# PIP2 34:1

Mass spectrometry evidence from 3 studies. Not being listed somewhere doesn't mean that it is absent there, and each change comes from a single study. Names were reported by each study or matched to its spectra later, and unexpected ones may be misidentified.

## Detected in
A549-ACE2 cells (Homo sapiens): 1 study
brain (Mus musculus): 1 study
colon (Mus musculus): 1 study
kidney (Mus musculus): 1 study
liver (Mus musculus): 1 study
lung (Mus musculus): 1 study
skeletal muscle (Mus musculus): 1 study
small intestine (Mus musculus): 1 study
spleen (Mus musculus): 1 study
stomach (Mus musculus): 1 study
embryonic fibroblasts (Mus musculus): 1 study
cerebral cortex (Mus musculus): 1 study
embryonic brain hemisphere (Mus musculus): 1 study

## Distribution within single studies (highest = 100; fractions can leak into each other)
Mus musculus: brain 100, stomach 21, kidney 15, small intestine 13, down to white adipose tissue 1

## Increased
Mboat7 knockout vs heterozygous, at E11.5 — embryonic brain cortex of C57BL/6N mice — 4.9x (n=3)
Mboat7 knockout vs heterozygous, at E12.5 — embryonic brain cortex of C57BL/6N mice — 5.4x (n=3)
neural-specific (Sox1-Cre) Mboat7 knockout vs Sox1-Cre heterozygous, at E12.5 — embryonic brain cortex of C57BL/6N mice — 4.5x (n=4)
Mboat7 knockout vs heterozygous, at E13.5 — embryonic brain cortex of C57BL/6N mice — 7.9x (n=6); this study has 2 more such comparisons
LPIAT1 knockout vs wild type — immortalized mouse embryonic fibroblasts — 3.2x (n=8)

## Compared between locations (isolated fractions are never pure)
liver vs brain — Mus musculus — 9.7x lower (n=3)
white adipose tissue vs liver — Mus musculus — 12x lower (n=3)